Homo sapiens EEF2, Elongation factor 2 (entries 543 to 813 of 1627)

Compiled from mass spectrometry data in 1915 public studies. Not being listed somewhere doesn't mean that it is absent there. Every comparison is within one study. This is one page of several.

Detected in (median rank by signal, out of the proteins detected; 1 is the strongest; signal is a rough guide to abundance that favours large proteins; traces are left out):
• H1975 cells: rank 51 of 3000 (1 study)
• hepatic progenitor cells: rank 54 of 3400 (1 study)
• RCC4 cells: rank 74 of 6300 (1 study)
• adipose-derived stem cells: rank 52 of 3100 (1 study)
• cortical plate: rank 48 of 2600 (1 study)
• pancreatic stellate cells: rank 48 of 2600 (2 studies, 8 to 89)
• astrocytes (Homo sapiens with Severe acute respiratory syndrome coronavirus 2): rank 71 of 5600 (1 study)
• dermal fibroblasts: rank 70 of 5300 (10 studies, middle half 26 to 98)
• midbrain organoids: rank 63 of 4400 (2 studies, 51 to 75)
• macrophages: rank 58 of 3600 (2 studies, 42 to 73)
• iPSC-derived cardiomyocytes: rank 66 of 4600 (8 studies, middle half 46 to 160)
• neural stem cells: rank 89 of 8400 (2 studies, 70 to 110)
• ReN-derived astrocytes: rank 47 of 2300 (1 study)
• nasal epithelium ALI culture: rank 65 of 4300 (1 study)
• OVSAHO cells: rank 70 of 5000 (1 study)
• colon mucosa: rank 61 of 3700 (4 studies, 58 to 71)
• ventricular zone: rank 51 of 2600 (1 study)
• IMR-90 cells: rank 87 of 7500 (1 study)
• colon goblet cells: rank 83 of 6800 (1 study)
• MAST109 cells: rank 95 of 8700 (1 study)
• pancreatic ductal adenocarcinoma xenograft (Homo sapiens with Mus musculus): rank 54 of 2800 (1 study)
• HFF cells infected with parasites (Toxoplasma gondii with Homo sapiens): rank 65 of 4000 (1 study)
• glioblastoma: rank 60 of 3400 (8 studies, middle half 23 to 96)
• honeycomb cyst airway: rank 61 of 3500 (1 study)
• umbilical cord blood: rank 48 of 2200 (1 study)
• AML blasts: rank 78 of 5800 (2 studies, 55 to 100)
• iPSC-derived macrophages: rank 70 of 4500 (4 studies, 46 to 240)
• NCM460 cells: rank 38 of 1300 (1 study)
• OMM2.5 cells: rank 60 of 3400 (1 study)
• coronary artery endothelial cells: rank 65 of 3900 (4 studies, 17 to 170)
• SUP-T1 cells: rank 54 of 2700 (2 studies, 17 to 91)
• HGEK-16 gingival keratinocytes (Homo sapiens with Aggregatibacter aphrophilus with Aggregatibacter actinomycetemcomitans): rank 60 of 3300 (1 study)
• induced neurons: rank 80 of 5900 (5 studies, 35 to 240)
• iPSC-derived cardioids: rank 71 of 4600 (1 study)
• cytotrophoblast progenitor cells: rank 57 of 2900 (1 study)
• brain organoids (Homo sapiens with Oropouche virus): rank 77 of 5200 (1 study)
• cultured adipocytes: rank 83 of 6000 (1 study)
• NUGC-4 cells: rank 52 of 2300 (1 study)
• B cells: rank 58 of 2900 (3 studies, 52 to 300)
• skeletal muscle myotubes: rank 64 of 3400 (2 studies, 31 to 96)
• distal colon: rank 43 of 1600 (1 study)
• HT-29 cells: rank 92 of 7100 (6 studies, 21 to 280)
• HGEK-16 gingival keratinocytes (Homo sapiens with Aggregatibacter aphrophilus): rank 63 of 3300 (1 study)
• synovial fibroblasts: rank 51 of 2200 (3 studies, 17 to 210)
• CFPAC-1 cells: rank 52 of 2200 (2 studies, 49 to 54)
• intestinal organoid monolayers (Homo sapiens with microbial community): rank 88 of 6300 (1 study)
• SK-N-BE(2)-C cells: rank 76 of 4700 (1 study)
• colon: rank 66 of 3500 (10 studies, middle half 50 to 120)
• pancreatic β-like cell spheroids: rank 54 of 2400 (1 study)
• testicular peritubular cells: rank 56 of 2600 (2 studies, 53 to 60)
• brown adipocytes: rank 62 of 3100 (1 study)
• decidua: rank 49 of 1900 (1 study)
• H441 cells: rank 98 of 7600 (3 studies, 76 to 300)
• foreskin fibroblasts: rank 62 of 3000 (3 studies, 29 to 89)
• esophagus: rank 60 of 2800 (6 studies, 30 to 110)
• KGN cells: rank 73 of 4100 (3 studies, 35 to 84)
• skin organoid epidermis: rank 96 of 7100 (1 study)
• liver metastasis: rank 97 of 7000 (1 study)
• hippocampal graft (Homo sapiens with Mus musculus): rank 100 of 7600 (1 study)
• CaOV3 cells: rank 83 of 5000 (1 study)
• monocytes: rank 64 of 2900 (4 studies, 41 to 97)
• patient-derived tumoroids: rank 96 of 6600 (1 study)
• MDA-MB-415 cells: rank 75 of 4000 (1 study)
• mature monocyte-derived dendritic cells: rank 73 of 3800 (1 study)
• HGEK-16 gingival keratinocytes: rank 66 of 3100 (1 study)
• head and neck squamous cell carcinoma tumor: rank 110 of 9200 (1 study)
• iPSC-derived neural stem cells (Homo sapiens with Dengue virus): rank 46 of 1500 (1 study)
• proximal colon: rank 47 of 1600 (1 study)
• monocyte-derived dendritic cells: rank 55 of 2100 (1 study)
• tumor interstitial fluid: rank 44 of 1400 (2 studies, 28 to 61)
• CD8+ T cells: rank 55 of 2100 (5 studies, 45 to 55)
• mature monocyte-derived dendritic cells (Homo sapiens with human herpesvirus 1): rank 74 of 3800 (1 study)
• SK-HEP-1 cells: rank 73 of 3600 (1 study)
• IMR-32 cells: rank 69 of 3200 (1 study)
• proximal tubular epithelial cells: rank 98 of 6400 (1 study)
• breast tumor: rank 70 of 3200 (9 studies, middle half 62 to 160)
• KCNR cells: rank 120 of 8700 (1 study)
• VL-17A cells: rank 98 of 6100 (1 study)
• leukemic stem/progenitor cells: rank 110 of 7800 (1 study)
• MDA-MB-436 cells: rank 51 of 1600 (1 study)
• BeWo b30 cells: rank 80 of 4000 (1 study)
• iPSC-derived neural stem cells: rank 49 of 1500 (1 study)
• SGBS preadipocytes: rank 65 of 2600 (1 study)
• epithelium overlying fibroblastic foci: rank 64 of 2500 (1 study)
• VCaP cells: rank 100 of 6300 (2 studies, 71 to 130)
• prostate cancer organoids: rank 110 of 7100 (1 study)
• pheochromocytoma cells: rank 78 of 3600 (1 study)
• liver microtissues: rank 47 of 1300 (1 study)
• Calu-3 cells: rank 110 of 7400 (2 studies, 75 to 150)
• HD-MB03 cells: rank 86 of 4300 (2 studies, 37 to 130)
• gastric tumor tissue immune cells: rank 53 of 1600 (1 study)
• 3D intestinal model: rank 43 of 1100 (1 study)
• iPSC-derived astrocytes: rank 110 of 6800 (4 studies, 29 to 290)
• mobilized peripheral blood CD34+ cells: rank 120 of 8300 (1 study)
• astrocytes (Homo sapiens with Human immunodeficiency virus 1 with Severe acute respiratory syndrome coronavirus 2): rank 99 of 5600 (1 study)
• iPSC-derived microglia: rank 92 of 4800 (4 studies, 24 to 160)
• iPSC-derived cortical neurons: rank 98 of 5500 (2 studies, 82 to 120)
• monocyte-derived mature dendritic cells (Homo sapiens with Human alphaherpesvirus 2): rank 83 of 3900 (1 study)
• cortical neurons: rank 62 of 2200 (1 study)
• HGEK-16 gingival keratinocytes (Homo sapiens with Aggregatibacter actinomycetemcomitans): rank 77 of 3300 (1 study)
• Huh7 cells (Homo sapiens with Zika virus): rank 57 of 1800 (1 study)
• mature monocyte-derived dendritic cells (Homo sapiens with human herpesvirus 2): rank 83 of 3800 (1 study)
• KYSE-270 cells: rank 120 of 8300 (1 study)
• 3D intestinal model (Homo sapiens with Entamoeba histolytica): rank 48 of 1200 (1 study)
• double-positive cells: rank 100 of 5800 (1 study)
• premotor cortex: rank 84 of 3700 (1 study)
• oral squamous cell carcinoma tissue: rank 57 of 1700 (1 study)
• small airway: rank 71 of 2600 (1 study)
• pancreatic tumor: rank 99 of 5100 (4 studies, 46 to 120)
• monocyte-derived mature dendritic cells (Homo sapiens with Human alphaherpesvirus 1): rank 87 of 3900 (1 study)
• articular chondrocytes: rank 88 of 4000 (2 studies, 62 to 120)
• patient-derived glioblastoma cells: rank 90 of 4100 (1 study)
• bone marrow mesenchymal stromal cells: rank 98 of 4800 (2 studies, 33 to 160)
• monocyte-derived mature dendritic cells: rank 88 of 3900 (1 study)
• K029A cells: rank 120 of 6600 (1 study)
• CD4+ T cells: rank 74 of 2700 (5 studies, 28 to 350)
• H460 cells: rank 98 of 4800 (2 studies, 38 to 160)
• SU.86.86 cells: rank 130 of 7900 (1 study)
• epidermis: rank 55 of 1400 (6 studies, 26 to 170)
• metastatic tumor: rank 66 of 2100 (1 study)
• gastric tumor tissue: rank 56 of 1500 (1 study)
• pancreatic tumor epithelium: rank 82 of 3200 (1 study)
• HK-2 cells: rank 99 of 4600 (2 studies, 37 to 160)
• synovial membrane: rank 120 of 7000 (1 study)
• skin-derived mast cells: rank 95 of 4100 (1 study)
• craniopharyngioma: rank 91 of 3600 (1 study)
• HEK293A cells: rank 100 of 4400 (1 study)
• liver spheroids: rank 93 of 3700 (2 studies, 81 to 100)
• microglia: rank 130 of 7200 (1 study)
• SNU-475 cells: rank 49 of 1000 (1 study)
• adipocytes: rank 94 of 3700 (2 studies, 20 to 170)
• epidermal keratinocytes: rank 84 of 2900 (3 studies, 36 to 130)
• NCI-H660 cells: rank 150 of 9500 (1 study)
• hepatocyte-like cells: rank 90 of 3300 (1 study)
• HMC3 cells: rank 140 of 8100 (2 studies, 7 to 280)
• stem cell-derived islets: rank 110 of 4700 (1 study)
• skin tumor: rank 94 of 3500 (2 studies, 93 to 96)
• ileum: rank 95 of 3500 (1 study)
• prostate cancer cells: rank 110 of 4500 (4 studies, 59 to 290)
• iPSC-derived skeletal muscle cells: rank 55 of 1200 (1 study)
• kidney tubulointerstitium: rank 130 of 6800 (1 study)
• iris: rank 85 of 2800 (1 study)
• oocytes: rank 71 of 1900 (1 study)
• iPSC-derived neural stem cells (Homo sapiens with Zika virus): rank 63 of 1500 (1 study)
• thyroid gland: rank 100 of 4000 (3 studies, 96 to 130)
• endometrial organoids: rank 54 of 1100 (1 study)
• pelvis bone marrow: rank 120 of 5500 (1 study)
• intermediate monocytes: rank 110 of 4100 (1 study)
• bone marrow: rank 100 of 3800 (2 studies, 61 to 150)
• pancreatic stroma: rank 76 of 2000 (1 study)
• upper respiratory tract swabs (Homo sapiens with Severe acute respiratory syndrome coronavirus 2): rank 59 of 1200 (1 study)
• nasal mucosa: rank 84 of 2400 (2 studies, 64 to 100)
• vertebra bone marrow: rank 130 of 5400 (1 study)
• paraganglioma: rank 100 of 3500 (1 study)
• diffuse intrinsic pontine glioma cells: rank 88 of 2600 (1 study)
• right atrium: rank 120 of 5200 (2 studies, 110 to 140)
• OVCAR-3 cells: rank 150 of 7300 (3 studies, 55 to 410)
• menstrual blood-derived mesenchymal stem cells: rank 62 of 1300 (1 study)
• iPSC-derived midbrain dopaminergic neurons: rank 140 of 6800 (2 studies, 58 to 230)
• alveoli: rank 65 of 1400 (1 study)
• monocyte-derived macrophages: rank 100 of 3400 (11 studies, middle half 64 to 170)
• intrahepatic cholangiocarcinoma cell lines: rank 90 of 2700 (1 study)
• differentiated SH-SY5Y cells: rank 64 of 1300 (1 study)
• oral squamous cell carcinoma: rank 120 of 4600 (1 study)
• stratum corneum: rank 78 of 1800 (2 studies, 75 to 81)
• myotubes: rank 92 of 2500 (3 studies, 35 to 100)
• placental villi (Homo sapiens with Zika virus): rank 100 of 3200 (1 study)
• iPSC-derived dopaminergic neurons: rank 170 of 8800 (1 study)
• terminal ileum: rank 72 of 1500 (1 study)
• neurons: rank 140 of 5800 (1 study)
• Huh7 cells (Homo sapiens with Poliovirus): rank 78 of 1800 (1 study)
• rectal cancer: rank 120 of 4000 (1 study)
• primary hepatocytes: rank 130 of 4900 (3 studies, 100 to 210)
• fibroblasts (Homo sapiens with Human betaherpesvirus 5): rank 150 of 6900 (1 study)
• tonsil: rank 110 of 3600 (2 studies, 94 to 130)
• vertebra: rank 140 of 5700 (1 study)
• blastocyst: rank 140 of 5800 (1 study)
• hepatocyte spheroids: rank 110 of 3200 (3 studies, 57 to 260)
• kidney cortex: rank 110 of 3100 (3 studies, 83 to 180)
• sperm: rank 100 of 2600 (9 studies, middle half 56 to 210)
• esophageal epithelium: rank 100 of 2500 (1 study)
• prostate tumor orthograft (Homo sapiens with Mus musculus): rank 110 of 3000 (1 study)
• pelvis: rank 150 of 5400 (1 study)
• meningioma: rank 66 of 1100 (3 studies, 54 to 75)
• cardiac fibroblasts: rank 120 of 3200 (2 studies, 28 to 200)
• left atrium: rank 150 of 5300 (1 study)
• placental villi: rank 120 of 3200 (1 study)
• skin epidermis: rank 32 of 240 (1 study)
• cardiac organoids: rank 150 of 5200 (2 studies, 140 to 160)
• frontal lobe: rank 120 of 3000 (1 study)
• EBC-1 cells: rank 150 of 5000 (2 studies, 96 to 200)
• jejunal mucosa: rank 170 of 6400 (1 study)
• induced hepatocytes: rank 170 of 5900 (1 study)
• C3A cells: rank 130 of 3400 (1 study)
• mammary xenograft tumor (Homo sapiens with Mus musculus): rank 200 of 8100 (1 study)
• tubulointerstitium: rank 80 of 1300 (1 study)
• HepaRG cells: rank 110 of 2200 (3 studies, 36 to 120)
• teratoma: rank 130 of 3400 (1 study)
• MCF7-TR cells: rank 83 of 1300 (1 study)
• skin mast cells: rank 130 of 2900 (1 study)
• olfactory mucosa: rank 140 of 3300 (1 study)
• left ventricle: rank 180 of 5600 (4 studies, 140 to 300)
• cultured breast cell line: rank 200 of 6900 (1 study)
• gastric tumor stroma: rank 94 of 1500 (1 study)
• cervix: rank 52 of 460 (1 study)
• uterine fluid: rank 120 of 2400 (1 study)
• gingival crevicular fluid (Homo sapiens with microbial community): rank 120 of 2500 (1 study)
• circulating osteoprogenitor cells: rank 130 of 2900 (1 study)
• fibroblastic foci: rank 110 of 2000 (2 studies, 110 to 120)
• adrenal gland: rank 200 of 6300 (3 studies, 160 to 350)
• adrenal medulla: rank 130 of 2400 (1 study)
• liver: rank 180 of 4700 (21 studies, middle half 130 to 240)
• adipose tissue mast cells: rank 140 of 3000 (1 study)
• glioblastoma tumor: rank 140 of 3100 (1 study)
• skin: rank 110 of 1800 (16 studies, middle half 86 to 150)
• colon submucosa/wall: rank 140 of 3000 (1 study)
• mitral valve: rank 140 of 3000 (1 study)
• LGG275 astrocytoma cells: rank 190 of 5300 (1 study)
• Purkinje cells: rank 150 of 3400 (1 study)
• ocular surface: rank 100 of 1600 (1 study)
• alveolar type 2 epithelial cells: rank 130 of 2600 (1 study)
• hepatocytes: rank 160 of 3500 (7 studies, 59 to 290)
• chorionic villi: rank 92 of 1100 (2 studies, 68 to 120)
• small intestine epithelium: rank 83 of 890 (1 study)
• lung: rank 150 of 2900 (10 studies, middle half 59 to 200)
• germinal vesicle oocytes: rank 220 of 6000 (1 study)
• spleen: rank 160 of 3200 (1 study)
• endometrium: rank 180 of 4000 (1 study)
• Huh7 cells (Homo sapiens with Dengue virus): rank 120 of 1800 (1 study)
• skull bone marrow: rank 190 of 4300 (1 study)
• jejunal enterocytes: rank 230 of 6200 (1 study)
• cardiac microtissue: rank 170 of 3300 (1 study)
• urinary bladder: rank 160 of 3100 (2 studies, 60 to 260)
• gingiva: rank 110 of 1400 (1 study)
• kidney organoids: rank 180 of 3800 (2 studies, 140 to 230)
• thoracic aorta: rank 240 of 6800 (1 study)
• glomerulus: rank 120 of 1600 (6 studies, 67 to 160)
• prostate: rank 150 of 2500 (5 studies, 72 to 430)
• RT-112 cells: rank 150 of 2600 (2 studies, 19 to 290)
• dermis: rank 140 of 2300 (3 studies, 130 to 290)
• pancreatic tumor stroma: rank 130 of 1900 (1 study)
• cerebral cortex: rank 210 of 4600 (6 studies, 120 to 520)
• tear fluid and conjunctival cells: rank 100 of 1100 (1 study)
• breast lobules: rank 94 of 900 (1 study)
• glomeruli: rank 110 of 1200 (4 studies, 86 to 180)
• retina: rank 200 of 4100 (2 studies, 140 to 260)
• cartilage: rank 80 of 620 (1 study)
• carotid atherosclerotic plaque: rank 180 of 3000 (2 studies, 90 to 260)
• breast: rank 150 of 2300 (6 studies, 64 to 270)
• high-grade glioma: rank 190 of 3500 (2 studies, 64 to 320)
• mammary gland: rank 100 of 950 (1 study)
• H1944 cells: rank 170 of 2700 (1 study)
• bone marrow-derived mesenchymal stromal cells: rank 87 of 650 (1 study)
• left atrial appendage: rank 160 of 2200 (1 study)
• lymph node: rank 150 of 2000 (1 study)
• ileal surface epithelium: rank 110 of 1100 (1 study)
• mature scar: rank 130 of 1400 (1 study)
• intervertebral disc (Homo sapiens with Mycobacterium tuberculosis): rank 130 of 1400 (1 study)
• lung alveoli: rank 140 of 1700 (1 study)
• olfactory bulb: rank 190 of 3000 (2 studies, 170 to 210)
• amnion: rank 160 of 2100 (1 study)
• right ventricle myocardium: rank 180 of 2600 (1 study)
• 1411H cells: rank 160 of 2100 (1 study)
• white blood cells: rank 170 of 2100 (2 studies, 160 to 170)
• CuFi-5 cells: rank 220 of 3700 (1 study)
• skin dermal-epidermal junction: rank 110 of 920 (1 study)
• glioblastoma stem cells: rank 200 of 2900 (2 studies, 27 to 370)
• left ventricle myocardium: rank 190 of 2700 (2 studies, 150 to 240)
• neutrophils: rank 200 of 2900 (5 studies, 120 to 610)
• sonicate fluid: rank 160 of 1900 (2 studies, 110 to 220)
• dentate gyrus: rank 260 of 4900 (1 study)